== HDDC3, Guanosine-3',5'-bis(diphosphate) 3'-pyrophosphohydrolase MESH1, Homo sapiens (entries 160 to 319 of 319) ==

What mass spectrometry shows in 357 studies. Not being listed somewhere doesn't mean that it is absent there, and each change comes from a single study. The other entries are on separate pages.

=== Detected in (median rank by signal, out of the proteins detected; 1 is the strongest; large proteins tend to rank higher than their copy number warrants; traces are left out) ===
* MM.1S cells; no. 3500 of 5900 (7 studies, 2700 to 5200)
* pelvis; no. 3400 of 5400 (1 study)
* SEM cells; no. 4200 of 8100 (1 study)
* HMy2.C1R cells; no. 4100 of 7700 (1 study)
* MDA-MB-231 cells; no. 4500 of 9300 (4 studies, 1600 to 5900)
* GP2d cells; no. 3800 of 6700 (1 study)
* A549-ACE2 cells; no. 3500 of 5700 (3 studies, 2400 to 4400)
* HUVEC; no. 4400 of 8900 (2 studies, 3500 to 5300)
* MD55A3 cells; no. 4100 of 7700 (1 study)
* Capan-2 cells; no. 3300 of 4900 (1 study)
* enteroids; no. 3700 of 6300 (1 study)
* HEL92.1.7 cells; no. 3600 of 5800 (1 study)
* induced pluripotent stem cells; no. 4300 of 8400 (2 studies, 3900 to 4700)
* HaCaT cells; no. 4300 of 8400 (3 studies, 3900 to 5400)
* TEX cells; no. 3900 of 6800 (1 study)
* tonsil; no. 3400 of 5000 (1 study)
* cholangiocytes; no. 4100 of 7500 (1 study)
* GSC456 glioblastoma stem cells; no. 4000 of 7000 (1 study)
* RS4;11 cells; no. 3700 of 5800 (1 study)
* ovarian tumor; no. 4300 of 8100 (2 studies, 3600 to 5100)
* esophagus; no. 3800 of 6000 (1 study)
* foreskin fibroblasts; no. 4200 of 7200 (1 study)
* HaCaT cells (Homo sapiens with Human alphaherpesvirus 1); no. 3700 of 5800 (1 study)
* OPM-2 cells; no. 4500 of 8100 (1 study)
* SK-MEL-2 cells; no. 4400 of 8000 (1 study)
* bone marrow mesenchymal stromal cells; no. 3800 of 5800 (1 study)
* U-87 MG cells; no. 4300 of 7400 (1 study)
* dermal microvascular endothelial cells; no. 4000 of 6500 (1 study)
* ME-1 cells; no. 3800 of 5800 (1 study)
* melanoma; no. 3900 of 6100 (2 studies, 3100 to 4700)
* TT cells; no. 4500 of 8100 (1 study)
* SW1463 cells; no. 4600 of 8600 (1 study)
* breast tumor; no. 4100 of 6700 (1 study)
* KM12SM cells; no. 4100 of 6700 (1 study)
* KG-1a cells; no. 3900 of 6000 (1 study)
* U1 cells (Homo sapiens with Human immunodeficiency virus 1); no. 4000 of 6400 (1 study)
* vertebra; no. 3800 of 5700 (1 study)
* Huh7 cells; no. 4600 of 8200 (5 studies, 3000 to 5800)
* SUM159PT cells; no. 4300 of 7200 (1 study)
* Jurkat cells; no. 4400 of 7500 (7 studies, 1800 to 5900)
* lymphoma cell lines; no. 4900 of 9100 (1 study)
* NCI-H2030 cells; no. 4100 of 6200 (1 study)
* THP-1 cells; no. 4100 of 6300 (4 studies, 3000 to 4300)
* kidney tubular epithelial cells; no. 5000 of 9200 (1 study)
* iPSC-derived midbrain dopaminergic neurons; no. 4300 of 6800 (2 studies, 4200 to 4500)
* cultured cancer cells; no. 4800 of 8300 (1 study)
* SD-1 cells; no. 4000 of 5700 (1 study)
* UT-7 cells; no. 4100 of 5900 (1 study)
* NCI-H292 cells; no. 4100 of 6000 (1 study)
* DLD-1 cells; no. 5200 of 9300 (2 studies, 4200 to 6100)
* urothelial cells (Homo sapiens with BK polyomavirus); no. 4700 of 7500 (1 study)
* colon goblet cells; no. 4400 of 6800 (1 study)
* iPSC-derived microglia; no. 4400 of 6700 (2 studies)
* H460 cells; no. 4400 of 6500 (1 study)
* SW480 cells; no. 4800 of 7900 (3 studies, 4400 to 5300)
* SW620 cells; no. 4600 of 7300 (2 studies, 4200 to 5100)
* HMC3 cells; no. 4900 of 8100 (2 studies, 4500 to 5300)
* urothelial cells; no. 4700 of 7500 (1 study)
* U2OS cells; no. 4500 of 6700 (5 studies, 4400 to 6200)
* SK-N-BE(2) cells; no. 4800 of 7600 (1 study)
* KBM-7 cells; no. 4800 of 7500 (1 study)
* pericytes (Homo sapiens with Human immunodeficiency virus 1 with Severe acute respiratory syndrome coronavirus 2); no. 4500 of 6500 (1 study)
* MCF7 and T47D cells; no. 4800 of 7400 (1 study)
* BLM cells; no. 4900 of 7700 (1 study)
* colon organoids; no. 4900 of 7500 (1 study)
* HAP1 cells; no. 4900 of 7400 (2 studies, 4100 to 5700)
* OCI-Ly1 cells; no. 5100 of 7900 (1 study)
* Huh7 cells (Homo sapiens with MERS coronavirus); no. 4700 of 6900 (1 study)
* NCI-H1568 cells; no. 4800 of 7200 (1 study)
* A2780 cells; no. 5000 of 7300 (1 study)
* MCF10A cells; no. 5400 of 8400 (2 studies, 5000 to 5700)
* PANC-1 cells; no. 5500 of 8600 (1 study)
* PSN1 cells; no. 5600 of 8900 (1 study)
* RKO cells; no. 5100 of 7400 (1 study)
* LP-1 cells; no. 5400 of 8100 (1 study)
* lentoid bodies; no. 5600 of 8700 (1 study)
* SU.86.86 cells; no. 5400 of 7900 (1 study)
* 1321N1 cells; no. 6400 of 11000 (1 study)
* head and neck squamous cell carcinoma tumor; no. 6000 of 9200 (1 study)
* prostate cancer cells; no. 6100 of 9600 (1 study)
* T-REx-293 cells; no. 5900 of 8900 (1 study)
* ARPE-19 cells; no. 5800 of 8300 (1 study)
* MDA-MB-468 cells; no. 7000 of 11000 (1 study)
* iPSC-derived cardiomyocytes; no. 7600 of 11000 (1 study)

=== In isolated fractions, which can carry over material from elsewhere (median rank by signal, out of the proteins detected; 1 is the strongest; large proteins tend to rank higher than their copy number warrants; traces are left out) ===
* hippocampus, lysis buffer extract; no. 470 of 4300 (1 study)
* retina, lysis buffer extract; no. 790 of 4400 (1 study)
* LS1034 cells, culture medium; no. 1300 of 5700 (1 study)

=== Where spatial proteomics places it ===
* cytosol; HEK293 cells, SGBS adipocytes, SGBS preadipocytes, A549 cells

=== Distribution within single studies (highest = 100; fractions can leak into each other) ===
* haematopoietic and lymphoid cancer cell lines 100, pleura cancer cell lines 95, autonomic ganglia cancer cell lines 90, large intestine cancer cell lines 72, down to soft tissue cancer cell lines 31
* MCF7 cells 100, LCC2 cells 70, SK-BR-3 cells 52, HCC70 cells 41, down to BT-549 cells 27
* T47D cells 100, MCF7 cells 75, SUM149PT cells 43, HCC1143 cells 38, down to MDA-MB-157 cells 28
* MV4-11 cells 100, EOL-1 cells 88, ML-2 cells 71, OCI-AML2 cells 67, down to NB4 cells 16
* A375 cells 100, G-361 cells 88, RPMI-7951 cells 63, SK-MEL-1 cells 60, down to SK-MEL-3 cells 37
* TALL-104 cells 100, ALL-PO cells 95, MHH-CALL-2 cells 83, COG-LL-356h cells 70, down to COG-LL-332h cells 35
* PLC/PRF/5 cells 100, HepG2 cells 95, HuH-1 cells 82, HuH-6 cells 82, down to SNU-182 cells 15
* K562 cells 100, SK-MEL-147 cells 73, MCF7 cells 72, NCI-H2030 cells 50, down to LPS141 cells 9
* LNCaP cells 100, HepG2 cells 21, U2OS cells 18, A549 cells 14, down to GAMG cells 1
* PLC/PRF/5 cells 100, HepG2 cells 96, HuH-1 cells 83, Huh-6 cells 83, down to SNU-182 cells 15

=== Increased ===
* 22Rv1 prostate cancer cells vs benign RWPE-1 cells, both in MEM — human 22Rv1 prostate cancer cells vs human RWPE-1 benign prostate epithelial cells — 2.4x (n=3)
* RTCB knockout vs non-targeting control, both pre-treated with interferon alpha — human A549 lung adenocarcinoma cells pre-treated with interferon alpha — 1.8x (n=4)
* Torin vs DMSO — cultured human cells (FamC set) — 1.5x (n=4)
* orthochromatic stage vs polychromatophilic stage — FACS-sorted erythroid cells from in vitro differentiation of human CD34+ hematopoietic stem and progenitor cells — 1.5x (n=4)
* MRPS27 knockout vs wild type — human HEK293 cells — 2x (n=4)
* MRPS31 knockout vs wild type — human HEK293 cells — 1.9x (n=4)
* HNF4A DNA-binding domain deletion vs wild type, at day 9 — hepatic progenitor cells (day 9 of differentiation) derived from human embryonic stem cells — 2.3x (n=4)
* PHD2 and GSTP1 double knockout vs control — human HT29 colorectal cancer cells — 2x (n=3)
* day 7 vs day 0 of differentiation — human imBMEP-A immortalized bone marrow erythroid progenitor cells — 3.2x (n=8)
* MALAT1 knockdown vs negative control — human LM3 hepatocellular carcinoma cells — quantified only in MALAT1 knockdown (n=3)
* LNCaP prostate cancer cells vs benign RWPE-1 cells, both in MEM — human LNCaP prostate cancer cells vs human RWPE-1 benign prostate epithelial cells — 3x (n=3)
* formalin-fixed paraffin-embedded vs fresh frozen preservation — WHO grade I meningioma tumour tissue from patients — 2.4x (n=8)
* ATG9A knockout vs sgGAL4 control — human OVCAR-8 ovarian cancer cells — 1.6x (n=3)
* FT671 vs DMSO, undifferentiated — human SH-SY5Y neuroblastoma cells — 2.8x (n=3)
* long-term endurance training vs untrained, in men — vastus lateralis skeletal muscle of adult men — 1.3x (n=9)
* synovial sarcoma vs undifferentiated pleomorphic sarcoma — formalin-fixed paraffin-embedded soft tissue sarcoma tumours from patients — 1.9x (n=8)
* reconditioning with whole blood vs decellularized — tissue-engineered human veins — 1.5x (n=15)

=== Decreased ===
* CR-1-31-B (10 nM, 36 h) vs DMSO — human A375 melanoma cells — 1.5x (n=4)
* osteogenic induction for 14 days vs growth medium (day 0), mock control cells — human ASC/TERT1 adipose-derived mesenchymal stem cells carrying an empty vector — 2.1x (n=3)
* osteogenic induction for 14 days vs growth medium (day 0), control shRNA cells — human ASC/TERT1 adipose-derived mesenchymal stem cells carrying a control shRNA vector — 1.7x (n=3)
* EBV infection (2 days) vs uninfected — primary B cells isolated from human peripheral blood and cultured — 1.7x (n=3)
* EBV infection (4 days) vs uninfected — primary B cells isolated from human peripheral blood and cultured — 3.1x (n=3)
* EBV infection (7 days) vs uninfected — primary B cells isolated from human peripheral blood and cultured — 3.3x (n=3)
* EBV infection (14 days) vs uninfected — primary B cells isolated from human peripheral blood and cultured — 2.9x (n=3)
* EBV infection (28 days) vs uninfected — primary B cells isolated from human peripheral blood and cultured — 2.9x (n=3)
* STM METTL3 inhibitor vs DMSO — cultured human cells — 1.4x (n=4)
* neoplastic parenchyma vs histologically healthy acinar parenchyma — microdissected parenchymal regions of pancreas from pancreatic ductal adenocarcinoma patients — 5.2x (n=9)
* TGFB1 (10 ng/mL, 48 h) vs untreated — human HCCLM3 hepatocellular carcinoma cells — 1.6x (n=3)
* AAV5 triple transfection (72 h) vs mock transfection — human FreeStyle 293-F (HEK293) suspension cells — 1.5x (n=3)
* Torin2 (24 h) vs DMSO — human HMC3 microglial cells — 1.9x (n=3)
* Ngn2-induced neurons (18 days) vs hiPSCs — human hiPSC-derived Ngn2-induced neurons vs human hiPSCs — 4.5x (n=2)
* day 2 vs day 0 of neuronal differentiation — H9 human embryonic stem cells differentiating into induced neurons by NGN2 induction — 1.4x (n=2)
* day 8 vs day 0 of neuronal differentiation — H9 human embryonic stem cells differentiating into induced neurons by NGN2 induction — 1.5x (n=2)
* day 10 vs day 0 of neuronal differentiation — H9 human embryonic stem cells differentiating into induced neurons by NGN2 induction — 1.8x (n=2)
* day 12 vs day 0 of neuronal differentiation — H9 human embryonic stem cells differentiating into induced neurons by NGN2 induction — 2.1x (n=2)
* day 14 of neuronal induction vs undifferentiated iPSCs — human iPSC-derived cells carrying doxycycline-inducible NGN2, cultured feeder-free — 1.6x (n=3)
* iPSC 201B7 vs parental dermal fibroblasts — human induced pluripotent stem cells 201B7 vs human dermal fibroblasts HDF1388 in culture — 2.1x (n=3)
* hepatocellular carcinoma tumor vs adjacent non-tumor tissue — liver tissue from patients with hepatocellular carcinoma — 1.9x (n=124)
* palbociclib (7 days) vs DMSO, in serum-containing medium — human MDA-MB-231 breast cancer cells — 1.6x (n=2)
* palbociclib (7 days) vs DMSO, serum-free medium for the last 24 h — human MDA-MB-231 breast cancer cells — 1.4x (n=3)
* palbociclib (7 days) vs DMSO — serum-free culture medium of human MDA-MB-231 breast cancer cells — 1.7x (n=3)
* acinar cell carcinoma vs normal — formalin-fixed paraffin-embedded pancreas tissue from people — 4.1x (n=9)
* pancreatoblastoma vs normal — formalin-fixed paraffin-embedded pancreas tissue from people — 6.1x (n=9)
* PC3 prostate cancer cells vs benign RWPE-1 cells, both in MEM — human PC3 prostate cancer cells vs human RWPE-1 benign prostate epithelial cells — 2.3x (n=3)
* signet ring carcinoma cells vs non-cancerous epithelial cells — laser-microdissected cells from formalin-fixed prostate tissue of a patient with signet ring cell carcinoma — 2.1x (n=3)
* JNJ-64619178 plus indisulam (96 h) vs DMSO — human PSN1 pancreatic cancer cells — 2.8x (n=8)
* 48 h after enzymatic dissociation vs undissociated monolayer — human induced pluripotent stem cell-derived retinal pigment epithelium monolayers — 1.7x (n=3)
* CTCF degradation by IAA (48 h) vs untreated — human SEM B-cell acute lymphoblastic leukemia cells carrying an auxin-inducible degron on CTCF — 1.4x (n=3)
* differentiated vs undifferentiated, wild type — human SH-SY5Y neuroblastoma cells — quantified only in Undiff WT (n=3)
* prostratin vs untreated — human U1 promonocytic cells latently infected with HIV-1 — 1.3x (n=3)

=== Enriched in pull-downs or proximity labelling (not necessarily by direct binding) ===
* NUDT5-3xFlag pull-down vs untagged control pull-down — anti-FLAG pull-downs from human HEK293T cells — 4.9x (n=3, technical repeats)
* NUDT5 Y74F-3xFlag pull-down vs untagged control pull-down — anti-FLAG pull-downs from human HEK293T cells — 2.9x (n=3, technical repeats)

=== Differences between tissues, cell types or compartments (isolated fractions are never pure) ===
* nucleus vs cytosol, resting cells — Homo sapiens CD4+ T cells — 3.3x lower (n=3)
* membrane/organelle fraction vs cytosol, resting cells — Homo sapiens CD4+ T cells — 2.8x lower (n=3)
* HepG2 cells vs PH5CH hepatocytes — Homo sapiens — 3.3x higher (n=3)
* hiPS cells vs HEK293 cells, both carrying inducible KRAB-dCas9 — Homo sapiens — 9x lower (n=3)
* ductal organoids vs exocrine tissue — Homo sapiens — 50x lower (n=2)
* islets vs exocrine tissue, non-pregnant — Homo sapiens — 2.5x lower (n=6)
* PC3 vs 22RV1 cells, both vehicle controls in full medium — Homo sapiens — 14x lower (n=2)
* regulatory T cells vs conventional CD4+ T cells — Homo sapiens — 1.7x lower (n=3)

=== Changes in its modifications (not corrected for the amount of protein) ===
* K93 acetylation (Q8N4P3): KANSL2 knockout vs wild type — human JJN3 multiple myeloma cells — 1.5x lower (n=4)
* K97 acetylation (Q8N4P3): KANSL2 knockout vs wild type — human JJN3 multiple myeloma cells — 1.4x lower (n=4)